== Os01g0655800 – Long-chain-fatty-acid--CoA ligase, Oryza sativa [Q0JKR1] ==

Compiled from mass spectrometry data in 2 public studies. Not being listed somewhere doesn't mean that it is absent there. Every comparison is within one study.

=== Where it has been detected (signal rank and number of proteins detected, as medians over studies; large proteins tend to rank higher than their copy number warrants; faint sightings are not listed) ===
* seedling	#430 of 4200 (1 study)
* shoot	#960 of 4300 (1 study)
* shoot (Oryza sativa with Rhizoctonia solani)	#960 of 4300 (1 study)

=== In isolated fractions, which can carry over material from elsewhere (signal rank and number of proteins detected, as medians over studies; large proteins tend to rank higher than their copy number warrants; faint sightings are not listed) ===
* shoot, extracellular vesicles	#470 of 3900 (1 study)
* shoot, extracellular vesicles (Oryza sativa with Rhizoctonia solani)	#510 of 3300 (1 study)